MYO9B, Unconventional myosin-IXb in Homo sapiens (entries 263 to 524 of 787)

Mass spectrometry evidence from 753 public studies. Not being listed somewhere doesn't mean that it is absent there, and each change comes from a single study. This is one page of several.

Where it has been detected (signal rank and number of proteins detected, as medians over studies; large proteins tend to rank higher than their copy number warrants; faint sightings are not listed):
KG-1 cells | rank 2300 of 6000 (1 study)
lung | rank 2500 of 7300 (4 studies, 1500 to 3600)
colon | rank 2000 of 4600 (4 studies, 1200 to 2800)
trophectoderm stem cells | rank 1600 of 3000 (1 study)
astrocytes (Homo sapiens with Human immunodeficiency virus 1 with Severe acute respiratory syndrome coronavirus 2) | rank 2200 of 5600 (1 study)
skin | rank 2100 of 5000 (2 studies, 1900 to 2400)
skull bone marrow | rank 2000 of 4300 (1 study)
AsPC-1 cells | rank 2500 of 6700 (1 study)
SD-1 cells | rank 2300 of 5700 (1 study)
MFM223 and MDA-MB-231 cells | rank 2500 of 6900 (1 study)
Panc 10.05 cells | rank 2200 of 5500 (1 study)
KGN cells | rank 2000 of 4600 (2 studies, 1400 to 2700)
OKF6/TERT1 cells | rank 2000 of 4100 (1 study)
sonicate fluid | rank 1600 of 2700 (1 study)
A375 cells | rank 2400 of 6000 (12 studies, middle half 1600 to 2700)
neural stem cells | rank 2800 of 8400 (2 studies, 2500 to 3100)
NB1 cells | rank 2800 of 8300 (2 studies, 1100 to 4400)
AML blasts | rank 2300 of 5800 (2 studies, 2100 to 2600)
regulatory T cells | rank 1700 of 3100 (1 study)
Huh7 cells (Homo sapiens with SARS coronavirus) | rank 2500 of 6500 (1 study)
low-density neutrophils | rank 1800 of 3200 (1 study)
choroid plexus organoids | rank 2500 of 6300 (1 study)
intestinal epithelial cell monolayers | rank 2300 of 5500 (1 study)
activated CD4+ T cells | rank 1800 of 3400 (1 study)
HaCaT cells (Homo sapiens with Human alphaherpesvirus 1) | rank 2400 of 5800 (1 study)
SNU-387 cells | rank 2500 of 6300 (2 studies, 740 to 4200)
keratinocytes | rank 2000 of 4100 (2 studies, 1600 to 2400)
bone marrow mesenchymal stromal cells | rank 2200 of 4800 (2 studies, 1700 to 2700)
blood outgrowth endothelial cells | rank 2900 of 8300 (1 study)
differentiated neural progenitor cells | rank 2400 of 5900 (1 study)
Ramos cells | rank 2300 of 5500 (4 studies, 480 to 3900)
A549 cells (Homo sapiens with Influenza A virus) | rank 2900 of 8600 (3 studies, 1800 to 3400)
right atrium | rank 2300 of 5300 (1 study)
conventional CD4+ T cells | rank 1700 of 3000 (1 study)
umbilical vein endothelial cells | rank 2400 of 5900 (3 studies, 1100 to 2700)
granulosa cells | rank 2200 of 4600 (2 studies, 450 to 3900)
patient-derived tumoroids | rank 2600 of 6600 (1 study)
skull | rank 2300 of 5100 (1 study)
KCNR cells | rank 3000 of 8700 (1 study)
NCI-H2030 cells | rank 2500 of 6200 (1 study)
pericytes (Homo sapiens with Human immunodeficiency virus 1 with Severe acute respiratory syndrome coronavirus 2) | rank 2600 of 6500 (1 study)
IMR-32 cells | rank 1800 of 3200 (1 study)
SKM-1 cells | rank 2500 of 6000 (1 study)
lung endothelial cells | rank 3000 of 8500 (1 study)
PC-3 cells | rank 2600 of 6600 (8 studies, middle half 2300 to 3200)
skin-derived mast cells | rank 2100 of 4100 (1 study)
PLB-985 cells | rank 2500 of 5900 (1 study)
tumor-associated macrophages | rank 2200 of 4700 (2 studies, 1100 to 3400)
MRC-5 cells | rank 1900 of 3500 (1 study)
UM-UC-3 cells | rank 2300 of 5200 (1 study)
kidney endothelial cells | rank 3000 of 8500 (1 study)
SGBS preadipocytes | rank 1700 of 2600 (1 study)
pericytes (Homo sapiens with Severe acute respiratory syndrome coronavirus 2) | rank 2600 of 6500 (1 study)
Hep3B2.1-7 cells | rank 2700 of 6600 (1 study)
adipose tissue mast cells | rank 1800 of 3000 (1 study)
T24 cells | rank 2900 of 7700 (2 studies, 1700 to 4100)
NCI-H660 cells | rank 3200 of 9500 (1 study)
K562 cells | rank 2800 of 6900 (17 studies, middle half 1800 to 3600)
craniopharyngioma | rank 2400 of 5300 (1 study)
CD8+ T cell clones | rank 1800 of 2800 (1 study)
SH-SY5Y cells | rank 2900 of 7500 (12 studies, middle half 760 to 3700)
cardiac endothelial cells | rank 3100 of 8400 (1 study)
astrocytes | rank 2300 of 4800 (2 studies, 2100 to 2600)
lung tumor | rank 2700 of 6600 (3 studies, 2000 to 3600)
Mast97 cells | rank 3100 of 8700 (1 study)
aortic endothelial cells | rank 2600 of 6100 (2 studies, 1900 to 3400)
U2OS cells | rank 2800 of 6700 (12 studies, middle half 2400 to 3700)
Burkitt lymphoma tumor | rank 2400 of 4900 (1 study)
THP-1 cells | rank 2700 of 6100 (10 studies, middle half 1700 to 2800)
SK-OV-3 cells | rank 2400 of 4800 (1 study)
brain | rank 2700 of 6300 (1 study)
NCH82 cells | rank 1700 of 2600 (1 study)
EA.hy926 cells | rank 3000 of 7900 (2 studies, 2500 to 3600)
left ventricle | rank 2400 of 5000 (1 study)
OE33 cells | rank 2300 of 4600 (2 studies, 1400 to 3200)
22Rv1 cells | rank 2900 of 7000 (2 studies, 1800 to 4000)
HCT116 cells | rank 2700 of 6300 (21 studies, middle half 1800 to 3500)
retinal pigment epithelium | rank 2900 of 7100 (1 study)
92-1 cells | rank 1900 of 2900 (1 study)
BJ fibroblasts | rank 1700 of 2500 (1 study)
HPAC cells | rank 2700 of 6100 (1 study)
MAST109 cells | rank 3300 of 8700 (1 study)
fibroblasts | rank 2900 of 6800 (5 studies, 380 to 3500)
HEK293 cells | rank 3000 of 7200 (21 studies, middle half 2000 to 4000)
thymus | rank 1900 of 3100 (1 study)
brain endothelial cells | rank 3300 of 8500 (1 study)
SK-N-BE(2) cells (Homo sapiens with Human alphaherpesvirus 3) | rank 2600 of 5600 (1 study)
skin mast cells | rank 1900 of 2900 (1 study)
liver | rank 2700 of 5800 (6 studies, 120 to 4700)
THP-1 cells (Homo sapiens with Mycobacterium marinum) | rank 2000 of 3100 (1 study)
PSN1 cells | rank 3400 of 8900 (1 study)
MV4-11 cells | rank 3000 of 7000 (4 studies, 2200 to 4000)
peripheral blood AML blasts | rank 2700 of 5500 (1 study)
HFF-1 cells (Homo sapiens with Monkeypox virus) | rank 2000 of 3000 (1 study)
liver endothelial cells | rank 3300 of 8400 (1 study)
Caco-2 cells | rank 3000 of 7100 (2 studies, 1900 to 4200)
HT-29 cells | rank 3300 of 8300 (4 studies, 1400 to 4600)
U251 cells | rank 3000 of 6600 (2 studies, 2500 to 3400)
melanoma | rank 3100 of 7300 (3 studies, 840 to 3300)
HCT-15 cells | rank 2800 of 5900 (2 studies, 2600 to 3000)
Huh7 cells | rank 3100 of 7500 (8 studies, middle half 2000 to 3900)
breast | rank 3000 of 6600 (2 studies, 1700 to 4200)
RD cells | rank 3200 of 7700 (2 studies, 2700 to 3700)
HT-1080 cells | rank 3400 of 8500 (2 studies, 2800 to 4000)
CD8+ CAR-T cells | rank 2900 of 6400 (1 study)
DAOY cells | rank 2800 of 5900 (2 studies, 2400 to 3300)
OECM-1 cells | rank 3000 of 6700 (1 study)
MCF-7 cells | rank 3000 of 6600 (15 studies, middle half 2400 to 3600)
MOLM-13 cells | rank 3200 of 7600 (2 studies, 2300 to 4100)
HEL cells | rank 2800 of 5500 (1 study)
low-grade serous ovarian carcinoma cell lines | rank 2800 of 5500 (1 study)
OCI-AML2 cells | rank 2700 of 5200 (2 studies, 2600 to 2900)
MM.1S cells | rank 2900 of 5900 (5 studies, 1500 to 4300)
A549 cells | rank 3200 of 7300 (17 studies, middle half 2500 to 4000)
thoracic aorta | rank 3100 of 6800 (1 study)
NBL-S cells | rank 2400 of 3900 (1 study)
MD55A3 cells | rank 3300 of 7700 (1 study)
MEG-01 cells | rank 3200 of 7300 (2 studies, 3200 to 3300)
head and neck squamous cell carcinoma tumor | rank 3600 of 9200 (1 study)
peripheral blood leukemia cells | rank 2900 of 5600 (3 studies, 2200 to 3100)
Huh7 cells (Homo sapiens with Severe acute respiratory syndrome coronavirus 2) | rank 3300 of 7600 (1 study)
chronic lymphocytic leukemia cells | rank 2400 of 3800 (3 studies, 1200 to 2500)
neuroepithelial stem cells | rank 2200 of 3200 (1 study)
RPE1 cells | rank 2800 of 5100 (2 studies, 2600 to 2900)
MCF10A cells | rank 3300 of 7200 (5 studies, 1100 to 4600)
trophectoderm-like cells | rank 3600 of 8600 (1 study)
PNT1A cells | rank 2800 of 5300 (1 study)
pancreatic islets | rank 2700 of 4700 (1 study)
H1299 cells | rank 3300 of 7300 (3 studies, 2100 to 4000)
gingival fibroblasts (Homo sapiens with Human alphaherpesvirus 1) | rank 2800 of 5200 (1 study)
myoblasts (Homo sapiens with Zika virus) | rank 2200 of 3300 (1 study)
ABC-1 cells | rank 2300 of 3300 (1 study)
MCF7 and T47D cells | rank 3400 of 7400 (1 study)
pancreatic stellate cells | rank 2600 of 4200 (1 study)
HEK293T cells (Homo sapiens with Severe acute respiratory syndrome coronavirus 2) | rank 2900 of 5200 (1 study)
sperm | rank 3300 of 6800 (2 studies, 2200 to 4300)
bone marrow mesenchymal progenitor cells | rank 2300 of 3500 (1 study)
AC16 cells (Homo sapiens with Severe acute respiratory syndrome coronavirus 2) | rank 2600 of 4400 (1 study)
SK-N-BE(2) cells | rank 3200 of 6600 (2 studies, 2600 to 3800)
Calu-3 cells | rank 3500 of 7400 (2 studies, 2100 to 4800)
cerebral cortex | rank 3000 of 5600 (1 study)
induced pluripotent stem cells | rank 3600 of 7800 (12 studies, middle half 2500 to 3900)
MIA PaCa-2 cells | rank 3200 of 6100 (6 studies, 1800 to 4500)
temporal artery | rank 2700 of 4200 (1 study)
endothelial colony forming cells | rank 3800 of 8300 (1 study)
liver metastasis | rank 3500 of 7000 (1 study)
diffuse intrinsic pontine glioma cells | rank 2600 of 4100 (1 study)
KMS-34 cells | rank 2800 of 4700 (1 study)
RPTEC/TERT1 cells | rank 2600 of 4000 (1 study)
colorectal cancer organoids | rank 3300 of 6300 (2 studies, 2300 to 4200)
prostate cancer organoids | rank 3500 of 7100 (1 study)
293T cells (Homo sapiens with Severe acute respiratory syndrome coronavirus 2) | rank 3600 of 7600 (1 study)
ovarian tumor | rank 3600 of 7300 (3 studies, 2500 to 4200)
glioma stem cells | rank 3900 of 8500 (2 studies, 3000 to 4700)
293T cells | rank 3600 of 7600 (1 study)
HSMM-C3 cells | rank 2700 of 4100 (1 study)
stem cell-derived cerebral organoids | rank 3100 of 5600 (1 study)
AC16 cells | rank 3400 of 6500 (2 studies, 3000 to 3800)
aortic smooth muscle cells | rank 3100 of 5300 (1 study)
endometrium | rank 2700 of 4000 (1 study)
trophoblast stem cells | rank 3100 of 5200 (2 studies, 2800 to 3300)
liver spheroids | rank 3300 of 5900 (1 study)
pancreatic cancer cells | rank 3600 of 7000 (2 studies, 3000 to 4100)
SK-MEL-239 cells | rank 2900 of 4700 (1 study)
Jurkat cells | rank 3700 of 7500 (8 studies, middle half 2700 to 4500)
occipital artery | rank 2800 of 4200 (1 study)
tumor pericytes | rank 3200 of 5600 (1 study)
oral squamous cell carcinoma | rank 2900 of 4600 (1 study)
HAP1 cells | rank 3700 of 7100 (9 studies, middle half 3500 to 4100)
esophagus | rank 3400 of 5900 (2 studies, 3200 to 3500)
iPSC-derived cardiomyocytes | rank 3500 of 6500 (3 studies, 2800 to 4000)
BeWo b30 cells | rank 2800 of 4000 (1 study)
medulloblastoma tumor | rank 4000 of 8300 (1 study)
ES-2 cells | rank 3100 of 4800 (1 study)
ovarian carcinoma | rank 3000 of 4400 (1 study)
IMR-90 cells | rank 3900 of 7500 (1 study)
A375R cells | rank 3400 of 5600 (1 study)
SK-MEL-147 cells | rank 4100 of 8000 (1 study)
NCI-H1975 cells | rank 4100 of 7900 (1 study)
LNCaP cells | rank 4000 of 7800 (2 studies, 3100 to 5000)
mammary xenograft tumor (Homo sapiens with Mus musculus) | rank 4100 of 8100 (1 study)
colon mucosa | rank 3200 of 4900 (1 study)
leukemic stem/progenitor cells | rank 4100 of 7800 (1 study)
HPNE cells | rank 3300 of 4900 (1 study)
mobilized peripheral blood CD34+ cells | rank 4200 of 8300 (1 study)
Flp-In T-REx 293 cells | rank 4200 of 8300 (1 study)
PANC-1 cells | rank 3900 of 7200 (4 studies, 1600 to 4400)
TT cells | rank 4200 of 8100 (1 study)
Merkel cell carcinoma xenograft tumor (Homo sapiens with Mus musculus) | rank 4900 of 11000 (1 study)
skin organoid epidermis | rank 4000 of 7100 (1 study)
neural progenitor cells | rank 4100 of 7500 (2 studies, 3900 to 4300)
NT2-D1 cells | rank 3300 of 4800 (1 study)
CD4+ CAR-T cells | rank 3400 of 5100 (1 study)
colon goblet cells | rank 3900 of 6800 (1 study)
DLD-1 cells | rank 4500 of 8900 (3 studies, 3800 to 4800)
OVSAHO cells | rank 3400 of 5000 (1 study)
HEK293T cells | rank 4100 of 7300 (15 studies, middle half 2500 to 4700)
HepG2 cells | rank 4300 of 8000 (8 studies, middle half 3100 to 5300)
JeKo-1 cells | rank 3600 of 5500 (1 study)
A549-ACE2 cells (Homo sapiens with Severe acute respiratory syndrome coronavirus 2) | rank 3800 of 6300 (1 study)
A431 cells | rank 4300 of 7900 (1 study)
DU145 cells | rank 3900 of 6200 (2 studies, 3700 to 4000)
IGROV1 cells | rank 3500 of 5200 (1 study)
cerebral organoids | rank 4100 of 6800 (5 studies, 3300 to 4500)
medulloblastoma | rank 4300 of 7700 (2 studies, 3900 to 4700)
Flp-In 293 cells | rank 4400 of 7700 (1 study)
Caco-2 cells (Homo sapiens with Severe acute respiratory syndrome coronavirus 2) | rank 4300 of 7400 (1 study)
pancreas | rank 4000 of 6400 (1 study)
VCaP cells | rank 4300 of 7100 (1 study)
A549-ACE2 cells | rank 4000 of 6300 (1 study)
prostate cancer cells | rank 5000 of 9600 (1 study)
A549 cells (Homo sapiens with Influenza B virus) | rank 3700 of 5300 (1 study)
adrenal gland | rank 4300 of 6900 (2 studies, 4000 to 4600)
SW480 cells | rank 4300 of 6900 (7 studies, 1700 to 5600)
H441 cells | rank 4500 of 7700 (2 studies, 4100 to 5000)
HEK293 Flp-In cells | rank 4800 of 8400 (1 study)
iPSC-derived dopaminergic neurons | rank 4900 of 8800 (1 study)
colon cancer cells | rank 4200 of 6100 (1 study)
telencephalic organoids | rank 4100 of 5900 (1 study)
OV81.2 cells | rank 4500 of 7200 (1 study)
BT-474 cells | rank 4200 of 6100 (3 studies, 1300 to 5400)
colon organoids | rank 4700 of 7500 (1 study)
KM12C cells | rank 4500 of 6800 (1 study)
transplanted colon organoids | rank 4500 of 6700 (1 study)
KM12SM cells | rank 4600 of 6700 (1 study)
QBI-293 cells | rank 4700 of 7000 (1 study)
BLM cells | rank 5000 of 7700 (1 study)
gastric cancer cell lines | rank 4900 of 7500 (1 study)
BE(2)-C cells | rank 5000 of 7400 (1 study)
SW1463 cells | rank 6000 of 8600 (1 study)
T-REx-293 cells | rank 6200 of 8900 (1 study)

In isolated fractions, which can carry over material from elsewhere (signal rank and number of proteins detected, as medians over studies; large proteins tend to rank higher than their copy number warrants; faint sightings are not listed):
monocyte-derived macrophages, cell surface | rank 43 of 890 (1 study)
fibroblasts, cytosol (Homo sapiens with Murine respirovirus) | rank 290 of 5900 (1 study)
fibroblasts, cytosol | rank 290 of 6100 (1 study)
metastatic melanoma tissue, extracellular vesicles | rank 390 of 6000 (1 study)
Jurkat cells, extracellular vesicles | rank 410 of 4600 (1 study)
fibroblasts, organelles (Homo sapiens with Murine respirovirus) | rank 690 of 6700 (1 study)
fibroblasts, organelles | rank 720 of 6700 (1 study)
HT-1197 cells, amyloid fraction | rank 430 of 1500 (1 study)
plasma cells, cell surface | rank 700 of 3500 (1 study)
Huh7 cells, cytoplasm | rank 960 of 5700 (1 study)
engineered vascular tissue, ECM-enriched extract (guanidine) | rank 1500 of 7800 (1 study)
glioblastoma cells, mitochondria-associated membranes | rank 1700 of 7500 (1 study)
RPE1 cells, chromatin | rank 1400 of 4600 (1 study)
fibroblasts, nucleus | rank 1700 of 6600 (1 study)
spinal cord, synaptoneurosomes | rank 1600 of 5500 (1 study)
fibroblasts, nucleus (Homo sapiens with Murine respirovirus) | rank 1800 of 6600 (1 study)
IMR-90 cells, insoluble fraction | rank 2000 of 7300 (1 study)
engineered vascular tissue, soluble extract | rank 2300 of 8100 (1 study)

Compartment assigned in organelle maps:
cytosol | NCI-H727 cells, HEK293 cells, SGBS preadipocytes, A549 cells

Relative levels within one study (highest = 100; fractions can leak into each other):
thyroid cancer cells 100, pleura cancer cell lines 97, haematopoietic and lymphoid cancer cell lines 72, skin cancer cell lines 71, down to autonomic ganglia cancer cell lines 30
MDA-MB-157 cells 100, HCC1143 cells 82, BT-20 cells 80, CAL-51 cells 78, down to MCF7 cells 48
Kupffer cells 100, hepatic stellate cells 43, liver sinusoidal endothelial cells 27
foreskin fibroblasts 100, embryoid bodies 43, induced pluripotent stem cells 39
foreskin fibroblasts 100, embryoid bodies 63, embryonic stem cells 56
foreskin fibroblasts 100, embryoid bodies 71, embryonic stem cells 49
TOM-1 cells cell surface 100, SEM cells cell surface 96, KOPN-8 cells cell surface 95, BEL-1 cells cell surface 81, down to RS4;11 cells cell surface 31
KG-1a cells 100, UT-7 cells 76, RS4;11 cells 62, Kasumi-1 cells 60, down to SIG-M5 cells 9
G-361 cells 100, A375 cells 38, RPMI-7951 cells 34, SK-MEL-1 cells 33, down to SK-MEL-3 cells 23
TALL-104 cells 100, CCRF-HSB-2 cells 88, MOLT-13 cells 85, CCRF-SB cells 80, down to A3 cells 31
COR-L24 cells 100, TT cells 15, KYSE-270 cells 4, SU.86.86 cells 2
SK-N-AS cells 100, CAL-33 cells 65, Jurkat cells 43, HEK293T cells 33